Smoothelin (SMTN) in Chlorocebus sabaeus

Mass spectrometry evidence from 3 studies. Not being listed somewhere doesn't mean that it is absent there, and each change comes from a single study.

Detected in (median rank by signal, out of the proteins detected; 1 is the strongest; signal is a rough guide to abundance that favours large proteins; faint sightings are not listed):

• Vero E6 cells (Chlorocebus sabaeus with Severe acute respiratory syndrome coronavirus 2): #2400 of 5200 (2 studies, 1200 to 3700)
• COS-7 cells: #3500 of 7900 (1 study)
• Vero E6 cells: #2800 of 5100 (2 studies, 2100 to 3600)